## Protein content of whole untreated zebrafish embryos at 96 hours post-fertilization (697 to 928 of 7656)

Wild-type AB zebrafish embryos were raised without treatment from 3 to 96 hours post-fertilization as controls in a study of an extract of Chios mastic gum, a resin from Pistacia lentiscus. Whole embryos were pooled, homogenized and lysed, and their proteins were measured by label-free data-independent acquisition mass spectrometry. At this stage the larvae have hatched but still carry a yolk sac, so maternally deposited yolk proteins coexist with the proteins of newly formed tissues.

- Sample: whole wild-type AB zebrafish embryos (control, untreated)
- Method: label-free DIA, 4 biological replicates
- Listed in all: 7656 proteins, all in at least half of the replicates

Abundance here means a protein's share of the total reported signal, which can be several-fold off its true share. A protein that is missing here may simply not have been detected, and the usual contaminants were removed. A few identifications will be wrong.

| rank | gene | description | share (%) |
| --- | --- | --- | --- |
| 697 | spna2 | Spectrin alpha chain, non-erythrocytic 1 isoform X2 | 0.013 |
| 698 | npepps | Aminopeptidase | 0.013 |
| 699 | zgc:152927 | GPI transamidase component PIG-S | 0.013 |
| 700 | sept2 | Septin | 0.013 |
| 701 | si:ch211-222h17.2 | Novel protein | 0.013 |
| 702 | im:6899248 | Sarcalumenin | 0.013 |
| 703 | hspg2 | Basement membrane-specific heparan sulfate proteoglycan core protein isoform X1 | 0.013 |
| 704 | myh9b | Myosin-9 isoform X1 | 0.012 |
| 705 | crp3 | Pentraxin family member | 0.012 |
| 706 | wu:fb77d06 | Calpain-9 | 0.012 |
| 707 | cb142 | Chloride intracellular channel 4 | 0.012 |
| 708 | CRMP-5a | Collapsin response mediator protein 5.1 | 0.012 |
| 709 | cb463 | Superoxide dismutase | 0.012 |
| 710 | nhp2l1 | Ribonucloprotein | 0.012 |
| 711 | wu:fc21f08 | Acetyltransferase component of pyruvate dehydrogenase complex | 0.012 |
| 712 | zgc:73262 | 40S ribosomal protein S27 | 0.012 |
| 713 | snrpfl | Sm protein F | 0.012 |
| 714 | opn1sw1 | Opsin-1, short-wave-sensitive 1 | 0.012 |
| 715 | rnpc2l | RNA binding motif protein 39b isoform X1 | 0.012 |
| 716 | zgc:112053 | NADH dehydrogenase [ubiquinone] 1 alpha subcomplex subunit 12 | 0.012 |
| 717 | zgc:73206 | Peptidyl-prolyl cis-trans isomerase | 0.012 |
| 718 | zgc:73046 | Tubulin alpha chain | 0.012 |
| 719 | sr:nyz175 | DNA replication licensing factor MCM7 | 0.012 |
| 720 | pvalb2 | Parvalbumin-2 | 0.012 |
| 721 | calr3 | Calreticulin | 0.012 |
| 722 | sart3 | Spliceosome associated factor 3, U4/U6 recycling protein | 0.012 |
| 723 | cpsf6 | Cleavage and polyadenylation specificity factor subunit 6 | 0.012 |
| 724 | hnrpdl | Heterogeneous nuclear ribonucleoprotein D-like | 0.012 |
| 725 | mcu | Calcium uniporter protein, mitochondrial | 0.012 |
| 726 | dcan | Dermacan | 0.012 |
| 727 | ppp2r1a | Protein phosphatase 2, regulatory subunit A, beta a | 0.012 |
| 728 | eif3i | Eukaryotic translation initiation factor 3 subunit I | 0.012 |
| 729 | crtl1 | Hyaluronan and proteoglycan link protein 1 isoform 1 precursor | 0.012 |
| 730 | gnao1 | Guanine nucleotide-binding protein (G protein), alpha-activating activity polypeptide O, a | 0.012 |
| 731 | eef1da | Elongation factor-1, delta, a isoform X1 | 0.012 |
| 732 | wu:fc12b10 | Importin subunit beta-1 | 0.012 |
| 733 | zgc:113857 | non-specific serine/threonine protein kinase | 0.012 |
| 734 | copb1 | Coatomer subunit beta | 0.012 |
| 735 | ampd1 | AMP deaminase | 0.012 |
| 736 | tmem67 | Meckelin isoform X1 | 0.012 |
| 737 | sec61al1 | Protein transport protein Sec61 subunit alpha-like 1 | 0.012 |
| 738 | sdhb | Succinate dehydrogenase [ubiquinone] iron-sulfur subunit, mitochondrial | 0.012 |
| 739 | wu:fi03c01 | 26S proteasome non-ATPase regulatory subunit 7 | 0.012 |
| 740 | zgc:56377 | 26S proteasome non-ATPase regulatory subunit 13 | 0.012 |
| 741 | band7.2 | Erythrocyte band 7 integral membrane protein isoform X1 | 0.012 |
| 742 | fi14g08 | creatine kinase | 0.012 |
| 743 | jupa | Junction plakoglobin a | 0.012 |
| 744 | pds5a | Sister chromatid cohesion protein PDS5 homolog A | 0.012 |
| 745 | wu:fc76a05 | Pyruvate dehydrogenase E1 component subunit beta | 0.012 |
| 746 | eif4g1a | Eukaryotic translation initiation factor 4 gamma 1 isoform X1 | 0.012 |
| 747 | rab11b | Novel protein similar to vertebrate Ras family | 0.012 |
| 748 | gpx4b | Glutathione peroxidase | 0.012 |
| 749 | fm90e09 | Isocitrate dehydrogenase | 0.012 |
| 750 | wu:fc31f08 | Ataxin 2-like | 0.012 |
| 751 | anx6 | Annexin | 0.012 |
| 752 | fc85a11 | Heat shock protein 75 kDa, mitochondrial | 0.012 |
| 753 | myh7b | Myosin, heavy chain 7B, cardiac muscle, beta a | 0.012 |
| 754 | tuba7l | Tubulin alpha chain | 0.012 |
| 755 | fb36h09 | Stress-induced-phosphoprotein 1 | 0.012 |
| 756 | zgc:172235 | Pdia5 protein | 0.012 |
| 757 | pdlim7 | PDZ and LIM domain protein 7 | 0.012 |
| 758 | acly | ATP-citrate synthase | 0.012 |
| 759 | tardbp | TAR DNA-binding protein 43 | 0.012 |
| 760 | ctnnd1 | Catenin delta-1 isoform X1 | 0.012 |
| 761 | fj91b11 | Sodium/potassium-transporting ATPase subunit beta | 0.012 |
| 762 | sars1 | Serine--tRNA ligase, cytoplasmic | 0.012 |
| 763 | tnnc | Fast skeletal muscle troponin C | 0.012 |
| 764 | arf1l | ADP-ribosylation factor | 0.012 |
| 765 | fj43h10 | Syntaxin-binding protein 1 isoform X1 | 0.012 |
| 766 | sec23a | Protein transport protein Sec23A | 0.012 |
| 767 | sept12 | Septin 12 | 0.012 |
| 768 | zgc:77867 | phosphoenolpyruvate carboxykinase (GTP) | 0.012 |
| 769 | wu:fb40a03 | Scaffold attachment factor B | 0.012 |
| 770 | wu:fb18b10 | Electron transfer flavoprotein subunit beta | 0.012 |
| 771 | fb80h03 | Cytochrome c-1 | 0.011 |
| 772 | zgc:86686 | Rac family small GTPase 2 | 0.011 |
| 773 | tln1 | Talin-1 isoform X1 | 0.011 |
| 774 | uba2 | SUMO-activating enzyme subunit 2 | 0.011 |
| 775 | si:dkey-192p21.3 | SEC23-interacting protein | 0.011 |
| 776 | fa97f07 | Signal peptidase complex subunit 1 | 0.011 |
| 777 | slc25a3 | Solute carrier family 25 member 3 | 0.011 |
| 778 | col18a1a | Collagen type XVIII, alpha 1 isoform X1 | 0.011 |
| 779 | fd05a06 | phosphoribosylformylglycinamidine synthase | 0.011 |
| 780 | tenc | Tenascin isoform X3 | 0.011 |
| 781 | ldb3a | LIM domain-binding protein 3 isoform X1 | 0.011 |
| 782 | sth | Histone methyltransferase SmyD1a | 0.011 |
| 783 | anx11b | Annexin | 0.011 |
| 784 | ruvbl2 | RuvB-like 2 | 0.011 |
| 785 | snrp70 | U1 small nuclear ribonucleoprotein 70 kDa | 0.011 |
| 786 | zgc:174935 | Zgc:174935 protein | 0.011 |
| 787 | wu:fa04e08 | GTPase KRas isoform X1 | 0.011 |
| 788 | rbm4.1 | RNA-binding protein 4.1 | 0.011 |
| 789 | fd15c02 | Phosphoglycerate mutase | 0.011 |
| 790 | eif2s1 | Eukaryotic translation initiation factor 2 subunit 1 | 0.011 |
| 791 | vapa | VAMP (Vesicle-associated membrane protein)-associated protein A | 0.011 |
| 792 | hibadh | 3-hydroxyisobutyrate dehydrogenase | 0.011 |
| 793 | zgc:55793 | WD repeat domain 1 | 0.011 |
| 794 | SFRS5 | Serine and arginine-rich-splicing factor 5a | 0.011 |
| 795 | fi60b04 | Adenylosuccinate lyase | 0.011 |
| 796 | wu:fb20a07 | protein disulfide-isomerase | 0.011 |
| 797 | LOC100331704 | Collagen alpha-1(XIV) chain | 0.011 |
| 798 | hsdl2 | Hydroxysteroid dehydrogenase-like protein 2 | 0.011 |
| 799 | wu:fc09f06 | Branchpoint-bridging protein | 0.011 |
| 800 | chunp6919 | Histone deacetylase | 0.011 |
| 801 | MCM3z | DNA replication licensing factor MCM3 | 0.011 |
| 802 | wu:fb57c10 | Prothrombin | 0.011 |
| 803 | zgc:77524 | Serine hydroxymethyltransferase | 0.011 |
| 804 | si:ch211-161h7.6 | Cystatin 14a, tandem duplicate 1 | 0.011 |
| 805 | fb73d10 | Cytotoxic granule-associated RNA binding protein 1 | 0.011 |
| 806 | fbn2 | Fibrillin 2b | 0.011 |
| 807 | smarcc1a | SWI/SNF complex subunit SMARCC1 isoform X1 | 0.011 |
| 808 | wu:fb11c11 | SAP domain-containing ribonucleoprotein | 0.011 |
| 809 | anx1a | Annexin | 0.011 |
| 810 | pds5b | PDS5 cohesin-associated factor B | 0.011 |
| 811 | xirp2b | Xin actin-binding repeat-containing 2b | 0.011 |
| 812 | Cdc42 | Cell division control protein 42 homolog | 0.011 |
| 813 | lrpprc | Leucine-rich PPR motif-containing protein, mitochondrial | 0.011 |
| 814 | psmb7 | Proteasome subunit beta | 0.011 |
| 815 | gstal | glutathione transferase | 0.011 |
| 816 | mtdha | Protein LYRIC isoform X1 | 0.011 |
| 817 | hadha | enoyl-CoA hydratase | 0.011 |
| 818 | cb927 | Vacuolar proton pump subunit B | 0.011 |
| 819 | wu:fa92b03 | carbonyl reductase (NADPH) | 0.011 |
| 820 | ap2a1 | AP-2 complex subunit alpha | 0.011 |
| 821 | lgals3l | Galectin | 0.011 |
| 822 | zgc:154056 | Aspartate--tRNA ligase, cytoplasmic | 0.011 |
| 823 | usp7 | Ubiquitin carboxyl-terminal hydrolase 7 | 0.011 |
| 824 | wu:fb38g12 | 5'-3' exoribonuclease | 0.011 |
| 825 | atp6v1bb | Vacuolar proton pump subunit B | 0.011 |
| 826 | si:dkey-46g23.2 | Alpha-2-macroglobulin-like protein 1 | 0.011 |
| 827 | zgc:56390 | FUS RNA-binding protein | 0.011 |
| 828 | zgc:73108 | Tubulin alpha chain | 0.011 |
| 829 | im:7137623 | 26S proteasome non-ATPase regulatory subunit 5 | 0.011 |
| 830 | zgc:162944 | Uncharacterized protein LOC569993 | 0.011 |
| 831 | mvp | Major vault protein | 0.011 |
| 832 | cb1025 | DNA replication licensing factor MCM4 | 0.011 |
| 833 | wu:fb37e03 | Tax1-binding protein 3 | 0.011 |
| 834 | etf1 | Eukaryotic peptide chain release factor subunit 1 | 0.011 |
| 835 | zgc:110298 | ATP-dependent 6-phosphofructokinase | 0.011 |
| 836 | camk2b | calcium/calmodulin-dependent protein kinase | 0.011 |
| 837 | ARHGDIB | Rho GDP dissociation inhibitor (GDI) gamma | 0.011 |
| 838 | ganab | Glucosidase, alpha | 0.011 |
| 839 | nars | asparagine--tRNA ligase | 0.011 |
| 840 | cb758 | Translocon-associated protein subunit alpha | 0.011 |
| 841 | rab7 | Uncharacterized protein LOC449549 | 0.011 |
| 842 | wu:fu10f07 | Eukaryotic translation initiation factor 2 subunit 2 | 0.011 |
| 843 | sb:cb425 | Isovaleryl-CoA dehydrogenase, mitochondrial | 0.011 |
| 844 | gcat | 2-amino-3-ketobutyrate coenzyme A ligase, mitochondrial | 0.011 |
| 845 | impdh1b | Inosine-5'-monophosphate dehydrogenase 1b | 0.011 |
| 846 | zgc:73375 | NADH dehydrogenase [ubiquinone] 1 beta subcomplex subunit 6 | 0.011 |
| 847 | fb39b02 | Serine and arginine-rich-splicing factor 7a | 0.011 |
| 848 | zgc:86940 | Translocon-associated protein subunit delta | 0.011 |
| 849 | ubap2a | Ubiquitin-associated protein 2 isoform X1 | 0.011 |
| 850 | zgc:158660 | Sidoreflexin | 0.011 |
| 851 | tecrb | very-long-chain enoyl-CoA reductase | 0.011 |
| 852 | cb737 | DNA replication licensing factor MCM2 | 0.011 |
| 853 | fb54c08 | ATP-dependent RNA helicase | 0.011 |
| 854 | alcama | CD166 antigen homolog A | 0.011 |
| 855 | capg | Capping protein (Actin filament), gelsolin-like b isoform X1 | 0.011 |
| 856 | wu:fc04c08 | Serine/threonine-protein phosphatase | 0.011 |
| 857 | zgc:77288 | Cofilin 2 (Muscle) | 0.011 |
| 858 | wu:fb60b05 | Complement component 9 | 0.01 |
| 859 | zgc:73118 | Histone deacetylase complex subunit SAP18 | 0.01 |
| 860 | myh7bb | Myosin, heavy chain 7B, cardiac muscle, beta b | 0.01 |
| 861 | LOC103910030 | 3-ketoacyl-CoA thiolase, mitochondrial-like | 0.01 |
| 862 | atad3b | ATPase family AAA domain-containing protein 3 | 0.01 |
| 863 | wu:fc19f05 | Heterogeneous nuclear ribonucleoprotein K | 0.01 |
| 864 | ptgr1 | Prostaglandin reductase 1 | 0.01 |
| 865 | glrx3 | Glutaredoxin 3 | 0.01 |
| 866 | TGM2 | Protein-glutamine gamma-glutamyltransferase 2 | 0.01 |
| 867 | hnrnpua | Heterogeneous nuclear ribonucleoprotein U isoform X1 | 0.01 |
| 868 | hm:zehl0637 | Peroxiredoxin-1 | 0.01 |
| 869 | LAP2 | Thymopoietin a | 0.01 |
| 870 | zgc:63587 | Uncharacterized protein isoform X1 | 0.01 |
| 871 | ckap4 | Cytoskeleton-associated protein 4 | 0.01 |
| 872 | wu:fi06b09 | Mitogen-activated protein kinase | 0.01 |
| 873 | rbm8a | RNA-binding protein 8A | 0.01 |
| 874 | zgc:136505 | DMgamma1 | 0.01 |
| 875 | wu:fb74a08 | High mobility group nucleosomal-binding domain 7 | 0.01 |
| 876 | retsatl | Inactive all-trans-retinol 13,14-reductase | 0.01 |
| 877 | PGI | Glucose-6-phosphate isomerase | 0.01 |
| 878 | CN2 | Carnosine dipeptidase 2 | 0.01 |
| 879 | LOC112714 | Tubulin alpha chain | 0.01 |
| 880 | fd05f01 | Nucleolar and coiled-body phosphoprotein 1 | 0.01 |
| 881 | vat1 | Synaptic vesicle membrane protein VAT-1 homolog | 0.01 |
| 882 | ahnak | AHNAK nucleoprotein | 0.01 |
| 883 | wu:fd61b05 | Metastasis-associated 1 family, member 2 | 0.01 |
| 884 | wu:fa99c02 | Cleavage stimulation factor subunit 3 | 0.01 |
| 885 | si:ch211-243g18.2 | Uncharacterized protein LOC559906 isoform X1 | 0.01 |
| 886 | ola1 | Obg-like ATPase 1 | 0.01 |
| 887 | fscn1b | Fascin | 0.01 |
| 888 | zgc:154081 | Aminoacyl tRNA synthase complex-interacting multifunctional protein 1 | 0.01 |
| 889 | LOC559142 | alanine--tRNA ligase | 0.01 |
| 890 | zgc:92591 | Histone H2B | 0.01 |
| 891 | zgc:56136 | Heme-binding protein 2 | 0.01 |
| 892 | zgc:103688 | Small nuclear ribonucleoprotein G | 0.01 |
| 893 | hnrpul1 | Heterogeneous nuclear ribonucleoprotein U-like 1 | 0.01 |
| 894 | cavin4a | Caveolae-associated protein 4a | 0.01 |
| 895 | zgc:77681 | Arhgdia protein | 0.01 |
| 896 | wu:fa55c11 | Fibrinogen beta chain | 0.01 |
| 897 | LOC100331639 | Myosin-9-like | 0.01 |
| 898 | cb75 | RAB2A, member RAS oncogene family | 0.01 |
| 899 | cryba22 | Beta-crystallin A2 isoform X1 | 0.01 |
| 900 | wu:fb13c12 | Coatomer subunit alpha | 0.01 |
| 901 | fi15b02 | Phosphoserine aminotransferase | 0.01 |
| 902 | zgc:77848 | U6 snRNA-associated Sm-like protein LSm4 | 0.01 |
| 903 | zgc:103768 | Dihydrolipoamide acetyltransferase component of pyruvate dehydrogenase complex | 0.01 |
| 904 | cmpk | UMP-CMP kinase | 0.01 |
| 905 | txnrd1 | thioredoxin-disulfide reductase | 0.01 |
| 906 | eif4E-1C | Eukaryotic translation initiation factor 4E family member 1c | 0.01 |
| 907 | zgc:55702 | Uridine 5'-monophosphate synthase | 0.01 |
| 908 | zgc:92502 | Aflatoxin B1 aldehyde reductase member 2 | 0.01 |
| 909 | fj33a08 | Tubulin beta chain | 0.0099 |
| 910 | mycbp2 | E3 ubiquitin-protein ligase MYCBP2 | 0.0099 |
| 911 | wu:fb18b07 | Peptidyl-prolyl cis-trans isomerase D | 0.0099 |
| 912 | zgc:66168 | Ubiquitin-ribosomal protein eS31 fusion protein | 0.0099 |
| 913 | pof1b | POF1B actin binding protein | 0.0099 |
| 914 | pgam1 | Phosphoglycerate mutase | 0.0099 |
| 915 | im:6909492 | Proteasome subunit beta | 0.0099 |
| 916 | fd36h02 | Heterogeneous nuclear ribonucleoprotein A/B | 0.0099 |
| 917 | prrc2c | Proline-rich coiled-coil 2C | 0.0099 |
| 918 | dbn1 | Drebrin isoform X1 | 0.0099 |
| 919 | aldh1l2 | 10-formyltetrahydrofolate dehydrogenase | 0.0099 |
| 920 | itgb1 | Integrin beta | 0.0098 |
| 921 | cnn2 | Calponin | 0.0098 |
| 922 | wu:fc01f01 | NADH dehydrogenase [ubiquinone] flavoprotein 1, mitochondrial | 0.0098 |
| 923 | zgc:110304 | Epithelial cell adhesion molecule precursor | 0.0098 |
| 924 | fc61g09 | Host cell factor C1a | 0.0098 |
| 925 | zgc:77673 | Beta-catenin-like protein 1 | 0.0098 |
| 926 | zgc:66195 | Cytochrome c oxidase subunit | 0.0098 |
| 927 | wu:fb38c07 | Eukaryotic translation initiation factor 4C | 0.0098 |
| 928 | zgc:110600 | Rab GDP dissociation inhibitor | 0.0098 |